## Rattus norvegicus Fam185a – Family with sequence similarity 185, member A

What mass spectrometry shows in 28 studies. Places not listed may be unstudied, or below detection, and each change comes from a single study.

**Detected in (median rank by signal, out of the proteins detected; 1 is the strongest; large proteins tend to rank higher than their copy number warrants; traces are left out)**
* spermatocytes: no. 1400 of 4300 (1 study)
* spermatids: no. 1400 of 4200 (1 study)
* heart left ventricle: no. 1500 of 3300 (1 study)
* testis: no. 1800 of 4400 (2 studies, 1700 to 2000)
* heart: no. 1900 of 4500 (6 studies, 880 to 3500)
* right ventricle: no. 2300 of 5300 (1 study)
* left ventricle: no. 2500 of 5400 (1 study)
* kidney tubules: no. 2700 of 5900 (1 study)
* atrial cardiomyocytes: no. 2400 of 4400 (1 study)
* medial amygdala: no. 2500 of 4500 (1 study)
* glomerulus: no. 3000 of 6200 (1 study)
* trigeminal ganglion: no. 2700 of 4800 (1 study)
* Sertoli cells: no. 2600 of 4400 (1 study)
* nucleus accumbens: no. 3000 of 5900 (2 studies, 3000 to 3100)
* spinal cord: no. 3200 of 6700 (2 studies, 2900 to 3600)
* hippocampus: no. 3000 of 5600 (3 studies, 2500 to 3300)
* medial prefrontal cortex: no. 2800 of 4500 (1 study)
* cerebellar white matter: no. 3000 of 4900 (1 study)
* cerebellum molecular layer: no. 3100 of 5100 (1 study)
* left atrium: no. 3400 of 5600 (1 study)
* kidney: no. 3500 of 6200 (2 studies, 3500 to 3600)
* right atrium: no. 3800 of 5700 (1 study)
* NR8383 cells: no. 4000 of 6000 (1 study)
* frontal cortex: no. 4400 of 6700 (1 study)
* INS-1E cells: no. 5600 of 10000 (1 study)
* neurointermediate lobe of pituitary: no. 4800 of 7300 (2 studies, 4500 to 5200)

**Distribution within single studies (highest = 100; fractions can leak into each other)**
* right ventricle 100, left ventricle 94, left atrium 39, right atrium 31
* testis 100, kidney 30, skeletal muscle 20
* fractions of INS-1E cells: membranes 100, whole 48, nucleus 19, cytoplasm 4

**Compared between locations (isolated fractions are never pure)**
* cytoplasm vs total lysate — Rattus norvegicus INS-1E cells — 16-fold lower (n=3)
* membrane fraction vs total lysate — Rattus norvegicus INS-1E cells — 1.7-fold higher (n=3)
* left atrium vs left ventricle — heart tissue of rats — 2.3-fold lower (n=3)
* right atrium vs right ventricle — heart tissue of rats — 3.2-fold lower (n=3)
* testis vs kidney — Rattus norvegicus — 3.5-fold higher (n=4)